**FA 12:1**

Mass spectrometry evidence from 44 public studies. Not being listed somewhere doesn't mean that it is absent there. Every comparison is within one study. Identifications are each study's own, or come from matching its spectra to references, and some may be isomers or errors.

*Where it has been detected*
- blood plasma (Homo sapiens): 11 studies
- blood serum (Homo sapiens): 8 studies
- feces (Homo sapiens): 4 studies
- blood plasma (Mus musculus): 3 studies
- blood serum (Mus musculus): 3 studies
- cecal contents (Mus musculus): 2 studies
- right ventricle (Rattus norvegicus): 2 studies
- blood plasma (Rattus norvegicus): 2 studies
- skeletal muscle (Bos taurus): 1 study
- blood serum (Homo sapiens with Plasmodium falciparum): 1 study
- liver (Homo sapiens): 1 study
- cecal contents (Mus musculus with Clostridioides difficile): 1 study
- lung (Mus musculus): 1 study
- kidney cortex (Mus musculus): 1 study
- blood plasma (Mus musculus with Plasmodium chabaudi): 1 study
- kidney (Mus musculus): 1 study
- cultured kidney cells (Mus musculus): 1 study
- heart (Mus musculus): 1 study
- colon contents (Mus musculus): 1 study
- colon mucosa (Mus musculus): 1 study
- gastrocnemius muscle (Mus musculus): 1 study
- rumen fluid (Ovis aries): 1 study
- lung (Rattus norvegicus): 1 study
- liver (Rattus norvegicus): 1 study
- kidney (Rattus norvegicus): 1 study
- heart (Rattus norvegicus): 1 study
- cultured cells (Trypanosoma brucei brucei): 1 study
- feces (microbial community with Homo sapiens): 1 study

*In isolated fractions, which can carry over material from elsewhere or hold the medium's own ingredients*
- egg, lipid extract (Apis mellifera): 1 study

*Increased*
- immediately after race walking vs before exercise [serum of male student race walkers]: 1.8x (n=19)
- cholelithiasis with Liver-Gallbladder Damp-Heat syndrome vs healthy [serum of adults with cholelithiasis vs serum of adults]: 1.5x (n=28)
- Crohn's disease vs healthy controls [human feces]: 2.3x (n=27)

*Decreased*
- low-dose glucagon infusion 4 h vs before infusion [blood plasma of healthy adults with overweight or obesity]: 2.1x (n=11)
- high-dose glucagon infusion 4 h vs before infusion [blood plasma of healthy adults with overweight or obesity]: 2.9x (n=10)
- STZ plus high-fat diet (STAM) vs control at 10 weeks of age [serum of male C57BL/6 STAM-model mice at 10 weeks of age]: 1.8x (n=5)